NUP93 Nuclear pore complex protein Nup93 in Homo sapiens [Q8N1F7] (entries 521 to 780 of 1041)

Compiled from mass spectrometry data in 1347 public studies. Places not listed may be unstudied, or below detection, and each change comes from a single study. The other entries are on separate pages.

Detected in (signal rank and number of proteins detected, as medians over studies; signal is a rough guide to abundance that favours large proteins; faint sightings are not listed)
• bronchial epithelial cells (Homo sapiens with Severe acute respiratory syndrome coronavirus 2) | #1100 of 5400 (1 study)
• HT-1080 cells | #1100 of 5000 (5 studies, 300 to 1500)
• CHLA-266 cells | #820 of 2700 (1 study)
• HPAF-II cells | #820 of 2700 (3 studies, 660 to 990)
• lung tumor | #1100 of 4700 (5 studies, 830 to 1800)
• CaOV3 cells | #1100 of 5000 (1 study)
• HGEK-16 gingival keratinocytes (Homo sapiens with Aggregatibacter aphrophilus) | #910 of 3300 (1 study)
• SK-N-BE(2) cells | #1300 of 6600 (2 studies, 550 to 2000)
• Capan-2 cells | #780 of 2400 (3 studies, 520 to 890)
• SW1463 cells | #1500 of 8600 (1 study)
• QBI-293 cells | #1300 of 7000 (1 study)
• SUP-T1 cells | #830 of 2700 (2 studies, 560 to 1100)
• meibomian gland carcinoma cells | #980 of 3800 (1 study)
• NIH:OVCAR-3 cells | #1100 of 4900 (1 study)
• Huh-7 Lunet cells | #840 of 2700 (1 study)
• UPMM3 cells | #920 of 3200 (1 study)
• neuroepithelial stem cells | #920 of 3200 (1 study)
• OE33 cells | #1100 of 4600 (2 studies, 510 to 1700)
• THP-1 macrophages | #1100 of 4800 (8 studies, middle half 900 to 1700)
• jejunal enteroids | #1300 of 6700 (1 study)
• skin mast cells | #890 of 2900 (1 study)
• LGG275 astrocytoma cells | #1200 of 5300 (1 study)
• honeycomb cyst airway | #980 of 3500 (1 study)
• HSC-6 cells | #940 of 3200 (1 study)
• HGEK-16 gingival keratinocytes (Homo sapiens with Aggregatibacter aphrophilus with Aggregatibacter actinomycetemcomitans) | #950 of 3300 (1 study)
• HFF-1 cells | #1100 of 4700 (4 studies, 710 to 1600)
• LX-2 cells | #1400 of 7300 (2 studies)
• naive B cells | #950 of 3300 (2 studies, 780 to 1100)
• pheochromocytoma cells | #1000 of 3600 (1 study)
• RPE1 cells | #920 of 3000 (5 studies, 680 to 1300)
• bronchial epithelial cells (Homo sapiens with Severe acute respiratory syndrome-related coronavirus) | #1200 of 5400 (1 study)
• HGEK-16 gingival keratinocytes | #930 of 3100 (1 study)
• limbal epithelial stem cells | #1100 of 4100 (1 study)
• EBC-1 cells | #1200 of 5000 (2 studies, 860 to 1500)
• MFM223 and MDA-MB-231 cells | #1400 of 6900 (1 study)
• lung | #1200 of 4700 (7 studies, 760 to 1800)
• skeletal muscle | #1000 of 3700 (6 studies, 180 to 1900)
• intestinal epithelial cell monolayers | #1200 of 5500 (1 study)
• skull | #1100 of 4200 (2 studies, 1000 to 1200)
• HGEK-16 gingival keratinocytes (Homo sapiens with Aggregatibacter actinomycetemcomitans) | #970 of 3300 (1 study)
• dentate gyrus | #1200 of 4900 (1 study)
• mesenchymal stem cells | #1200 of 4800 (4 studies, 390 to 1400)
• B-ALL cells | #720 of 1800 (1 study)
• differentiated neurons | #960 of 3200 (1 study)
• mammary epithelial and breast cancer cell lines | #1100 of 4300 (1 study)
• RCC4 cells | #1400 of 6300 (1 study)
• neurons | #1300 of 5800 (1 study)
• double-positive cells | #1300 of 5800 (1 study)
• epidermis | #850 of 2400 (2 studies, 710 to 990)
• vertebra | #1300 of 5700 (1 study)
• T cells | #1100 of 3700 (7 studies, 400 to 1300)
• MKN cells | #820 of 2200 (1 study)
• tonsil | #1200 of 5000 (1 study)
• Huh7 cells (Homo sapiens with Poliovirus) | #740 of 1800 (1 study)
• anterior lens capsule | #1300 of 5500 (1 study)
• HPDE cells | #880 of 2500 (1 study)
• PC-3 and PC-3M cells | #900 of 2600 (1 study)
• AsPC-1 cells | #1100 of 4000 (3 studies, 540 to 1300)
• low-grade serous ovarian carcinoma cell lines | #1300 of 5500 (1 study)
• HK-2 cells | #1200 of 4600 (2 studies, 990 to 1400)
• NLF cells | #1100 of 3600 (1 study)
• adipose-derived stem cells | #980 of 3100 (1 study)
• HEK293T cells (Homo sapiens with Human immunodeficiency virus 2) | #500 of 820 (1 study)
• CD8+ T cells | #910 of 2600 (3 studies, 620 to 1100)
• cortical plate | #900 of 2600 (1 study)
• UPMM2 cells | #980 of 3000 (1 study)
• CD3+ T cells | #1000 of 3100 (1 study)
• conventional CD4+ T cells | #980 of 3000 (1 study)
• iPSC-derived dopaminergic neurons | #1700 of 8800 (1 study)
• iPSC-derived midbrain progenitor cells | #1500 of 6700 (1 study)
• articular chondrocytes | #1500 of 7200 (1 study)
• colon cancer cells | #1400 of 6100 (1 study)
• NUGC cells | #860 of 2200 (1 study)
• Ramos cells | #1200 of 4500 (5 studies, 460 to 1900)
• OCI cells | #980 of 2900 (1 study)
• HPAC cells | #900 of 2400 (3 studies, 560 to 920)
• trophectoderm stem cells | #1000 of 3000 (1 study)
• CHP-212 cells | #810 of 1900 (1 study)
• IMR-32 cells | #1000 of 3200 (1 study)
• monocytes (Homo sapiens with Zika virus) | #990 of 2800 (1 study)
• frontal lobe | #1000 of 3000 (1 study)
• H1688 cells | #870 of 2200 (1 study)
• kidney tubules | #1300 of 5000 (1 study)
• BT12 cells | #910 of 2400 (1 study)
• olfactory neuroepithelial cells | #1000 of 2900 (1 study)
• brown adipocytes | #1000 of 3100 (1 study)
• SW480 and SW620 cells | #1100 of 3700 (1 study)
• cultured adipocytes | #1500 of 6000 (1 study)
• skin organoid epidermis | #1600 of 7100 (1 study)
• bronchial epithelial cells | #1200 of 3700 (3 studies, 900 to 1300)
• B cells | #1000 of 2900 (3 studies, 430 to 1300)
• HFF cells infected with parasites (Toxoplasma gondii with Homo sapiens) | #1200 of 4000 (1 study)
• head and neck squamous cell carcinoma tumor | #1800 of 9200 (1 study)
• SCC-25 cells | #1100 of 3300 (1 study)
• BeWo b30 cells | #1200 of 4000 (1 study)
• blood neutrophils | #1200 of 3900 (8 studies, middle half 1100 to 1400)
• kidney cortex | #1500 of 6200 (1 study)
• pancreatic tumor | #1400 of 5100 (4 studies, 1000 to 1700)
• lung adenocarcinoma cells | #1700 of 7100 (2 studies, 910 to 2400)
• UMRC-2 cells | #970 of 2400 (1 study)
• umbilical cord blood | #920 of 2200 (1 study)
• urinary bladder | #1300 of 4600 (1 study)
• colon goblet cells | #1600 of 6800 (1 study)
• bone marrow mesenchymal stromal cells | #1400 of 4800 (2 studies, 1200 to 1600)
• embryo | #690 of 1200 (1 study)
• HMEC-1 cells | #1200 of 3300 (1 study)
• small airway | #1000 of 2600 (1 study)
• monocyte-derived macrophages | #1400 of 5000 (8 studies, middle half 1300 to 1700)
• low-density neutrophils | #1200 of 3200 (1 study)
• bone marrow reticulocytes | #840 of 1700 (1 study)
• bone marrow leukemic blasts | #950 of 2200 (1 study)
• skeletal muscle organoids | #620 of 920 (1 study)
• oocytes | #900 of 1900 (1 study)
• colorectal tumor | #1300 of 4000 (5 studies, 810 to 1800)
• stem cell-derived cardiomyocyte aggregates | #1300 of 4000 (1 study)
• cardiac microtissue | #1200 of 3300 (1 study)
• kidney | #1400 of 4200 (4 studies, 1200 to 2300)
• gingival fibroblasts (Homo sapiens with Human alphaherpesvirus 1) | #1500 of 5200 (1 study)
• dermis | #1000 of 2500 (2 studies, 920 to 1200)
• cardiac fibroblasts | #1200 of 3200 (2 studies)
• macrophages | #1300 of 3600 (2 studies, 780 to 1700)
• teratoma | #1200 of 3400 (1 study)
• SK-HEP-1 cells | #1300 of 3600 (1 study)
• ABC-1 cells | #1200 of 3300 (1 study)
• pancreas | #1400 of 4500 (5 studies, 650 to 2700)
• 786-O cells | #920 of 1900 (2 studies, 890 to 940)
• thyroid gland | #1400 of 4100 (2 studies, 1300 to 1400)
• Huh7 cells (Homo sapiens with Dengue virus) | #900 of 1800 (1 study)
• HEK293A cells | #1400 of 4400 (1 study)
• triple-negative breast cancer cells | #1000 of 2300 (1 study)
• skin fibroblasts | #1400 of 4300 (8 studies, middle half 1000 to 2200)
• esophagus | #1500 of 4600 (4 studies, 840 to 1800)
• choroid plexus organoids | #1700 of 6300 (1 study)
• podocytes | #1100 of 2700 (2 studies, 730 to 1500)
• pancreatic tumor epithelium | #1200 of 3200 (1 study)
• OE19 cells | #1200 of 3200 (1 study)
• iPSC-derived macrophages | #1400 of 4500 (4 studies, 930 to 1900)
• NUGC-4 cells | #1000 of 2300 (1 study)
• skeletal muscle fibers | #1100 of 2400 (1 study)
• cartilage chondrocytes | #1200 of 3100 (1 study)
• skeletal muscle myotubes | #1300 of 3400 (2 studies, 640 to 1900)
• H1944 cells | #1100 of 2700 (1 study)
• menstrual blood-derived mesenchymal stem cells | #790 of 1300 (1 study)
• myoblasts | #1100 of 2700 (2 studies, 800 to 1500)
• Huh7 cells (Homo sapiens with Zika virus) | #940 of 1800 (1 study)
• colorectal cancer organoids | #1700 of 6200 (3 studies, 360 to 1800)
• colon mucosa | #1400 of 3700 (4 studies, 470 to 1700)
• stem cell-derived islets | #1500 of 4700 (1 study)
• pancreatic ductal adenocarcinoma xenograft (Homo sapiens with Mus musculus) | #1200 of 2800 (1 study)
• iPSC-derived midbrain dopaminergic neurons | #1900 of 6800 (2 studies, 1600 to 2100)
• gingival epithelial cells | #770 of 1100 (1 study)
• blastocyst | #1700 of 5800 (1 study)
• NCH82 cells | #1200 of 2600 (1 study)
• metastatic tumor | #1000 of 2100 (1 study)
• skin-derived mast cells | #1500 of 4100 (1 study)
• THP-1 cells (Homo sapiens with Mycobacterium marinum) | #1300 of 3100 (1 study)
• prefrontal cortex | #2200 of 8500 (1 study)
• CFPAC-1 cells | #1100 of 2200 (2 studies, 1000 to 1200)
• breast | #1800 of 5900 (3 studies, 1100 to 2200)
• Tig120 fibroblasts | #1400 of 3500 (1 study)
• NBL-S cells | #1500 of 3900 (1 study)
• amniotic fluid cells | #1200 of 2700 (1 study)
• OMM2.5 cells | #1400 of 3400 (1 study)
• paraganglioma | #1400 of 3500 (1 study)
• interventricular septum | #1800 of 5400 (1 study)
• HCT-15 cells | #1900 of 5900 (2 studies, 850 to 2900)
• olfactory bulb | #1400 of 3300 (1 study)
• colon | #1600 of 4400 (5 studies, 1500 to 2700)
• 3D bone model | #1400 of 3300 (1 study)
• 2-cell embryo | #1900 of 6100 (1 study)
• metastatic pancreatic ductal adenocarcinoma tumor | #2000 of 7000 (1 study)
• microglia | #2100 of 7200 (1 study)
• white matter | #1800 of 5200 (2 studies, 1600 to 2000)
• monocytes | #1300 of 2900 (4 studies, 930 to 1500)
• heart left ventricle | #1900 of 5500 (3 studies, 1500 to 3000)
• prostate tumor xenograft | #980 of 1500 (1 study)
• coronary artery smooth muscle cells | #1500 of 3600 (2 studies, 1500 to 1600)
• iPSC-derived neural stem cells | #980 of 1500 (1 study)
• AMO-1 cells | #1800 of 5300 (1 study)
• intracellular in epithelial cells (Pseudomonas aeruginosa with Homo sapiens) | #1700 of 4200 (1 study)
• oral squamous cell carcinoma | #1700 of 4600 (1 study)
• WI-38 cells | #1300 of 2500 (1 study)
• skin | #1500 of 3400 (9 studies, middle half 1300 to 1600)
• pancreatic ductal adenocarcinoma cells | #980 of 1400 (1 study)
• ReN-derived astrocytes | #1300 of 2300 (1 study)
• gingival crevicular fluid (Homo sapiens with microbial community) | #1300 of 2500 (1 study)
• RERF-LC-KJ cells | #1500 of 3300 (1 study)
• brain | #1800 of 4900 (4 studies, 1700 to 1900)
• BJ fibroblasts | #1300 of 2500 (1 study)
• temporal cortex | #1800 of 4800 (2 studies, 1700 to 1900)
• lung airway cells | #1000 of 1500 (1 study)
• myoblasts (Homo sapiens with Zika virus) | #1500 of 3300 (1 study)
• meninges | #1500 of 3100 (1 study)
• HFF-1 cells (Homo sapiens with Monkeypox virus) | #1400 of 3000 (1 study)
• placenta | #1300 of 2500 (1 study)
• aortic smooth muscle cells | #1900 of 5300 (1 study)
• iPSC-derived neural stem cells (Homo sapiens with Zika virus) | #1000 of 1500 (1 study)
• rectal cancer | #1700 of 4000 (1 study)
• air-liquid interface bronchial epithelial cultures (Homo sapiens with Rhinovirus C) | #1200 of 1900 (1 study)
• monocyte-derived dendritic cells | #1200 of 2100 (1 study)
• intrahepatic cholangiocarcinoma cell lines | #1400 of 2700 (1 study)
• sputum | #1400 of 2600 (1 study)
• thyroid | #1200 of 2100 (2 studies, 1100 to 1400)
• iPSC-derived neural stem cells (Homo sapiens with Dengue virus) | #1000 of 1500 (1 study)
• jejunal mucosa | #2200 of 6400 (1 study)
• MDA-MB-415 cells | #1700 of 4000 (1 study)
• glioblastoma primary cells | #1500 of 3200 (1 study)
• epidermis of skin equivalent | #1700 of 3700 (1 study)
• epithelium overlying fibroblastic foci | #1400 of 2500 (1 study)
• cytotrophoblast progenitor cells | #1500 of 2900 (1 study)
• H226 cells | #1500 of 3100 (1 study)
• neutrophils | #1500 of 3100 (4 studies, 1400 to 2000)
• jejunal enterocytes | #2200 of 6200 (1 study)
• esophageal epithelium | #1400 of 2500 (1 study)
• cerebellum | #1700 of 3500 (4 studies, 1200 to 2200)
• hepatocyte-like cells | #1600 of 3300 (1 study)
• HCC1937 cells | #1800 of 4100 (1 study)
• hepatic progenitor cells | #1700 of 3400 (1 study)
• CD8+ T cell clones | #1500 of 2800 (1 study)
• endometrium | #1800 of 4000 (1 study)
• cortical neurons | #1300 of 2200 (1 study)
• patient-derived glioblastoma cells | #1900 of 4100 (1 study)
• ascending colon | #1400 of 2300 (1 study)
• brainstem | #1800 of 4000 (1 study)
• ileum | #1800 of 3500 (1 study)
• bone marrow mesenchymal progenitor cells | #1700 of 3500 (1 study)
• myotubes | #1500 of 2500 (3 studies, 800 to 1800)
• hepatocytes | #2100 of 4800 (4 studies, 1800 to 2800)
• iris | #1600 of 2800 (1 study)
• glioblastoma tumor | #1800 of 3100 (1 study)
• germinal vesicle oocytes | #2400 of 6000 (1 study)
• liver | #2200 of 4800 (16 studies, middle half 1500 to 2500)
• trigeminal ganglion | #1500 of 2300 (1 study)
• carotid atherosclerotic plaque | #2100 of 4400 (1 study)
• hippocampus | #2200 of 5000 (2 studies, 1900 to 2600)
• cerebral cortex | #2400 of 5500 (4 studies, 2000 to 2600)
• C3A cells | #1900 of 3400 (1 study)
• CA1 region of hippocampus | #2300 of 5300 (1 study)
• melanoma tumor | #1700 of 2700 (1 study)
• stratum corneum | #2000 of 3500 (1 study)
• perirhinal cortex | #2300 of 4900 (1 study)
• BxPC-3 cells | #1900 of 3300 (3 studies, 860 to 2000)
• exocrine pancreas parenchyma | #1600 of 2500 (1 study)
• visceral adipose tissue | #1600 of 2300 (1 study)
• SU-DIPGXIII cells | #1700 of 2600 (1 study)
• right atrium | #2400 of 5200 (2 studies, 2000 to 2800)
• QH cells | #2100 of 3500 (1 study)
• entorhinal cortex | #2400 of 4800 (1 study)
• thoracic aorta | #2900 of 6800 (1 study)
• alveolar type 2 epithelial cells | #1800 of 2600 (1 study)
• hippocampal graft (Homo sapiens with Mus musculus) | #3100 of 7600 (1 study)
• hepatocyte spheroids | #2200 of 3700 (1 study)
• primary hepatocytes | #2700 of 5400 (2 studies, 2200 to 3100)
• bronchoalveolar lavage fluid | #2500 of 4600 (1 study)
• high-grade glioma | #2100 of 3500 (2 studies, 1300 to 3000)
• circulating osteoprogenitor cells | #1900 of 2900 (1 study)
• left ventricle | #2600 of 5000 (5 studies, 900 to 2900)
• adipocytes | #2200 of 3700 (2 studies, 1900 to 2600)
• substantia nigra | #2600 of 5000 (2 studies, 2000 to 3300)
• heart | #2500 of 4400 (3 studies, 850 to 2900)